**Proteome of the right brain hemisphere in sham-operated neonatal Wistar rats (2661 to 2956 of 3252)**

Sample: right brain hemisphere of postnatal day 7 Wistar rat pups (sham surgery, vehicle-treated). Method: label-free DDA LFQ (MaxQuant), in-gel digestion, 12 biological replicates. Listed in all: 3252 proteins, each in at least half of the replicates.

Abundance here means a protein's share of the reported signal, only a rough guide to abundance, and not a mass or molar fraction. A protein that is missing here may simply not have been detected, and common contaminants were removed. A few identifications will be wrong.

gene_or_accession	accession	amount (ppm)	detected_in
Dynlt1	Q9Z336	15	12/12
Klhl22	D3ZZC3	15	12/12
NP_001020899.1	NP_001020899.1	15	10/12
XP_038956586.1	XP_038956586.1	15	12/12
XP_006257405.1	XP_006257405.1	15	11/12
NP_058785.2	NP_058785.2	15	12/12
XP_038935683.1	XP_038935683.1	15	7/12
XP_006252024.1	XP_006252024.1	15	10/12
NP_001017487.1	NP_001017487.1	15	12/12
NP_001128182.2	NP_001128182.2	15	12/12
Myl12b/Rlc-a	P18666	15	9/12
XP_008763901.1	XP_008763901.1	15	12/12
XP_038954638.1	XP_038954638.1	15	12/12
Mpped2	B1WBP0	15	12/12
Anks1b	P0C6S7	15	12/12
XP_006242152.1	XP_006242152.1	15	9/12
Epdr1	Q5XII0	15	10/12
Prnp	P13852	15	11/12
Dnajc3	Q9R0T3	15	11/12
Ddx21	Q3B8Q1	15	12/12
NP_001258252.1	NP_001258252.1	15	10/12
Oplah	P97608	15	12/12
Panx1	P60570	15	11/12
Syt11	O08835	15	11/12
Mccc1	Q5I0C3	15	12/12
NP_001100251.2	NP_001100251.2	15	12/12
Olfm1	Q62609	14	12/12
Vti1a	Q9JI51	14	11/12
Exoc6	O54923	14	11/12
XP_038958469.1	XP_038958469.1	14	11/12
Smu1	Q99M63	14	12/12
Ampd3	O09178	14	11/12
Scn3b	Q9JK00	14	11/12
NP_001100609.1	NP_001100609.1	14	10/12
Ass1	P09034	14	12/12
Pdcd10	Q6NX65	14	12/12
NP_536332.1	NP_536332.1	14	12/12
XP_038954494.1	XP_038954494.1	14	12/12
XP_038941489.1	XP_038941489.1	14	11/12
Lamp2	P17046	14	12/12
Mpzl1	Q6AYT8	14	12/12
NP_001101662.1	NP_001101662.1	14	11/12
XP_038935731.1	XP_038935731.1	14	10/12
Mesd	Q5U2R7	14	12/12
XP_038946829.1	XP_038946829.1	14	12/12
NP_001094002.1	NP_001094002.1	14	10/12
Grm2	P31421	14	11/12
XP_017452881.1	XP_017452881.1	14	10/12
Gnal	P38406	14	9/12
Kyat3	Q58FK9	14	12/12
Syt5	P47861	14	12/12
NP_001129279.1	NP_001129279.1	14	9/12
Emc8	Q5FVL2	14	9/12
Cog7	Q3T1G7	14	12/12
Tecpr1	Q3ZBA0	14	12/12
Rab31	Q6GQP4	14	10/12
Enpp5	P84039	14	12/12
NP_001099294.1	NP_001099294.1	14	8/12
Kyat1	Q08415	14	12/12
NP_001099326.1	NP_001099326.1	14	12/12
XP_006238834.2	XP_006238834.2	14	12/12
NP_001102376.1	NP_001102376.1	14	12/12
Emc3	Q5U2V8	14	11/12
Glyr1	Q5RKH0	14	12/12
Sec61a1	P61621	14	10/12
Epha5	P54757	14	12/12
Pelp1	Q56B11	14	12/12
Tomm22	Q75Q41	14	12/12
NP_001123964.1	NP_001123964.1	14	12/12
Gstk1	P24473	14	11/12
Skic8	Q4V7A0	14	10/12
Mapk9	P49186	14	11/12
XP_006250285.1	XP_006250285.1	14	12/12
Folh1	P70627	14	10/12
Rae1	Q3SWS8	14	10/12
Mtfr1l	Q5XII9	14	10/12
NP_001014040.2	NP_001014040.2	14	10/12
XP_038950905.1	XP_038950905.1	14	9/12
NP_001099689.1	NP_001099689.1	13	11/12
Plppr1	Q6WAY2	13	10/12
NP_001100130.1	NP_001100130.1	13	12/12
Arfgef2	Q7TSU1	13	12/12
XP_038955006.1	XP_038955006.1	13	10/12
Xkr4	Q5GH59	13	11/12
XP_017444204.1	XP_017444204.1	13	10/12
Serinc1	Q7TNK0	13	12/12
Snu13	P55770	13	10/12
NP_446278.2	NP_446278.2	13	12/12
Myo1c	Q63355	13	10/12
XP_038966991.1	XP_038966991.1	13	12/12
NP_062082.1	NP_062082.1	13	12/12
XP_038949832.1	XP_038949832.1	13	8/12
Csrp1	P47875	13	11/12
Hibch	Q5XIE6	13	12/12
NP_001013094.1	NP_001013094.1	13	12/12
Dkc1	P40615	13	9/12
Snph	B5DF41	13	9/12
NP_001030332.1	NP_001030332.1	13	9/12
Pick1	Q9EP80	13	12/12
XP_038954793.1	XP_038954793.1	13	12/12
Itm2b	Q5XIE8	13	12/12
XP_038944048.1	XP_038944048.1	13	9/12
Synpr	P22831	13	10/12
Ctnnbl1	Q4V8K2	13	12/12
XP_038951647.1	XP_038951647.1	13	11/12
NP_001101107.1	NP_001101107.1	13	12/12
NP_001007667.1	NP_001007667.1	13	12/12
XP_038946937.1	XP_038946937.1	13	8/12
XP_017444676.2	XP_017444676.2	13	11/12
Ptdss1	Q5PQL5	13	12/12
Lrrc7	P70587	13	11/12
Rbbp9	O88350	13	12/12
Adar	P55266	13	9/12
XP_038935805.1	XP_038935805.1	13	12/12
Fuca1	P17164	13	12/12
Dhtkd1	Q4KLP0	13	12/12
NP_001100013.1	NP_001100013.1	13	8/12
NP_001107255.1	NP_001107255.1	13	12/12
NP_001358825.1	NP_001358825.1	13	11/12
Vti1b	P58200	13	12/12
Micu1	Q6P6Q9	13	11/12
Gprasp1	Q920R4	13	8/12
Wrnip1	Q8CG07	13	9/12
XP_038952177.1	XP_038952177.1	13	9/12
Fahd1	Q6AYQ8	12	12/12
Cit	E9PSL7	12	9/12
XP_038960272.1	XP_038960272.1	12	6/12
XP_006242690.1	XP_006242690.1	12	9/12
NP_001099562.2	NP_001099562.2	12	12/12
NP_001019915.1	NP_001019915.1	12	12/12
Pik3r1	Q63787	12	11/12
NP_001100902.1	NP_001100902.1	12	11/12
XP_038962681.1	XP_038962681.1	12	12/12
NP_001128190.1	NP_001128190.1	12	8/12
XP_038940628.1	XP_038940628.1	12	10/12
Slc44a1	Q8VII6	12	12/12
NP_001100994.1	NP_001100994.1	12	10/12
Pgpep1	Q76IC5	12	10/12
XP_038962242.1	XP_038962242.1	12	10/12
XP_006243799.1	XP_006243799.1	12	10/12
XP_038938616.1	XP_038938616.1	12	12/12
XP_038968457.1	XP_038968457.1	12	12/12
Ntrk3	Q03351	12	12/12
XP_038941783.1	XP_038941783.1	12	9/12
XP_038935208.1	XP_038935208.1	12	10/12
XP_006239196.1	XP_006239196.1	12	11/12
XP_038961280.1	XP_038961280.1	12	10/12
Ubl4a	B2GV38	12	12/12
XP_038962112.1	XP_038962112.1	12	12/12
XP_038945515.1	XP_038945515.1	12	10/12
NP_001102294.1	NP_001102294.1	12	10/12
Spcs3	Q568Z4	12	11/12
XP_006231238.2	XP_006231238.2	12	11/12
Vwa5a	Q75WE7	12	12/12
Babam1	Q5XIJ6	12	12/12
Asah1	Q6P7S1	12	12/12
NP_001100105.1	NP_001100105.1	12	11/12
Cd44	P26051	12	11/12
NP_001025201.1	NP_001025201.1	12	10/12
Sh3gl3	O35180	12	12/12
Rpl36	P39032	12	8/12
Them4	Q566R0	12	12/12
Nup62	P17955	12	11/12
Mtarc2	O88994	12	11/12
Ppat	P35433	12	7/12
Pdp1	O88483	12	12/12
NP_001071140.1	NP_001071140.1	12	12/12
XP_038961752.1	XP_038961752.1	12	10/12
NP_058755.2	NP_058755.2	12	12/12
Preb	Q9WTV0	12	12/12
Mcam	Q9EPF2	12	12/12
Tamm41	D3ZKT0	12	8/12
Csnk1g3/Csnk1g2	Q62763	12	12/12
NP_001101340.1	NP_001101340.1	11	10/12
XP_038960245.1	XP_038960245.1	11	10/12
Pcsk2	P28841	11	11/12
Matk	P41243	11	12/12
Gstm2	P08010	11	9/12
NP_620260.2	NP_620260.2	11	11/12
NP_001101801.2	NP_001101801.2	11	9/12
NP_569093.2	NP_569093.2	11	11/12
Crbn	Q56AP7	11	10/12
RragB	Q63487	11	12/12
XP_006235188.1	XP_006235188.1	11	12/12
NP_036925.2	NP_036925.2	11	11/12
Aldh1a1	P51647	11	8/12
XP_038955821.1	XP_038955821.1	11	11/12
NP_001004415.1	NP_001004415.1	11	10/12
XP_038953456.1	XP_038953456.1	11	12/12
XP_038951687.1	XP_038951687.1	11	12/12
Wdr5	Q498M4	11	11/12
Magi2	O88382	11	8/12
XP_038949017.1	XP_038949017.1	11	9/12
XP_006241461.1	XP_006241461.1	11	9/12
XP_006235388.1	XP_006235388.1	11	11/12
Slc12a9	Q66HR0	11	10/12
XP_006239915.1	XP_006239915.1	11	10/12
Dgkz	O08560	11	10/12
XP_038949931.1	XP_038949931.1	11	10/12
XP_038940750.1	XP_038940750.1	11	8/12
Cyb5a	P00173	11	9/12
Aldh1a2	Q63639	11	11/12
XP_006241315.1	XP_006241315.1	11	12/12
NP_001103007.1	NP_001103007.1	11	8/12
XP_006239742.1	XP_006239742.1	11	12/12
Hdgfl2	Q925G1	11	10/12
NP_001099623.1	NP_001099623.1	11	11/12
Rcan1	Q6IN33	11	11/12
Os9	Q5RKH6	11	9/12
Atp5pf	P21571	11	8/12
NP_001101425.2	NP_001101425.2	11	10/12
NP_072129.2	NP_072129.2	11	11/12
Erap1	Q9JJ22	11	12/12
XP_038935244.1	XP_038935244.1	11	10/12
XP_038960684.1	XP_038960684.1	11	9/12
Nubp2	Q68FS1	11	10/12
Arg2	O08701	11	10/12
XP_038948562.1	XP_038948562.1	11	12/12
Slc25a18	Q505J6	11	12/12
Hspa14	Q6AYB4	11	10/12
NP_001100014.1	NP_001100014.1	11	12/12
Flnc	D3ZHA0	11	12/12
Cpq	Q6IRK9	11	12/12
XP_017456122.1	XP_017456122.1	11	11/12
Prmt3	O70467	11	12/12
Larp7	Q5XI01	11	8/12
Ndel1	Q78PB6	11	11/12
XP_038961835.1	XP_038961835.1	11	8/12
XP_038965351.1	XP_038965351.1	11	10/12
NP_001102749.1	NP_001102749.1	10	10/12
XP_038961390.1	XP_038961390.1	10	7/12
XP_038940754.1	XP_038940754.1	10	11/12
XP_006241133.1	XP_006241133.1	10	11/12
Rbm8a	Q27W01	10	10/12
XP_008770892.1	XP_008770892.1	10	8/12
XP_038964826.1	XP_038964826.1	10	12/12
NP_001102746.1	NP_001102746.1	10	12/12
Cyb5r1	Q5EB81	10	11/12
Slc1a1	P51907	10	12/12
NP_001101392.2	NP_001101392.2	10	12/12
Rbp1	P02696	10	12/12
Ppp2r1b	Q4QQT4	10	9/12
XP_038951421.1	XP_038951421.1	10	12/12
XP_006242959.2	XP_006242959.2	10	7/12
Cdipt	P70500	10	11/12
NP_001103446.1	NP_001103446.1	10	7/12
Serpina3n	P09006	10	9/12
Ncstn	Q8CGU6	10	12/12
Dcc	Q63155	10	11/12
Fgd4	O88387	10	11/12
NP_001094315.2	NP_001094315.2	10	8/12
NP_001099275.1	NP_001099275.1	10	12/12
Sord	P27867	10	11/12
XP_006237563.1	XP_006237563.1	10	11/12
Akap1	O88884	10	10/12
Lgmn	Q9R0J8	10	7/12
H1-1	D4A3K5	10	6/12
Igsf1	Q925N6	10	10/12
NP_001100709.1	NP_001100709.1	10	10/12
XP_008770588.1	XP_008770588.1	10	10/12
NP_001102192.1	NP_001102192.1	10	11/12
Psph	Q5M819	10	11/12
Ak2	P29410	9.9	12/12
NP_076444.1	NP_076444.1	9.9	11/12
Plscr3	Q6QBQ4	9.9	12/12
XP_006235330.1	XP_006235330.1	9.9	12/12
XP_006250832.1	XP_006250832.1	9.9	8/12
Fetub	Q9QX79	9.8	9/12
NP_001101096.1	NP_001101096.1	9.8	6/12
NP_001028871.2	NP_001028871.2	9.8	12/12
Dgkq	D3ZEY4	9.8	12/12
Slc30a1	Q62720	9.8	9/12
XP_038937984.1	XP_038937984.1	9.7	9/12
Mlst8	Q9Z2K5	9.7	12/12
Custos	Q5I034	9.7	9/12
NP_001099710.1	NP_001099710.1	9.7	11/12
NP_001099798.1	NP_001099798.1	9.7	8/12
XP_017446745.1	XP_017446745.1	9.7	11/12
XP_038967850.1	XP_038967850.1	9.7	12/12
XP_038962713.1	XP_038962713.1	9.6	11/12
Clcn3	P51792	9.6	11/12
Khdrbs3	Q9JLP1	9.6	9/12
Minpp1	O35217	9.6	10/12
XP_038944694.1	XP_038944694.1	9.6	12/12
XP_006235996.1	XP_006235996.1	9.5	9/12
NP_001012096.1	NP_001012096.1	9.5	7/12
Akap7	Q6JP77	9.5	12/12
Sqle	P52020	9.5	12/12
Tbrg4	Q5M9G9	9.5	12/12
Fads1	Q920R3	9.4	8/12
Carhsp1	Q9WU49	9.4	10/12
Rbmxrtl	P84586	9.4	9/12
NP_001258226.1	NP_001258226.1	9.4	11/12
Spns1	Q2YDU8	9.4	7/12
Poglut3	Q566E5	9.4	10/12
Cryz	Q6AYT0	9.3	9/12